== rfc5 (Activator 1 subunit 5) in Danio rerio [Q6DRK4] ==

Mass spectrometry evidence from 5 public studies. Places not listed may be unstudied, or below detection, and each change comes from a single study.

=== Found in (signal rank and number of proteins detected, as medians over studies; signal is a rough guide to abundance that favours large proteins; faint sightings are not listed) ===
• PAC2 cells | no. 820 of 6400 (1 study)
• embryo | no. 1600 of 3800 (1 study)
• gastrointestinal tract | no. 1100 of 1700 (1 study)
• sperm | no. 2000 of 4700 (1 study)
• larval trunk | no. 4300 of 6800 (1 study)

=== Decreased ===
• day 14 (stationary phase) vs day 8 (exponential phase), in zebrafish PAC2 embryonic cell line cultured cells: 1.9x (n=4)
• day 28 (late stationary phase) vs day 4 (early exponential phase), in zebrafish PAC2 embryonic cell line cultured cells: 3.6x (n=3)
• day 18 (early stationary phase) vs day 7 (mid-exponential phase), in zebrafish PAC2 embryonic cell line cultured cells: 2.9x (n=3)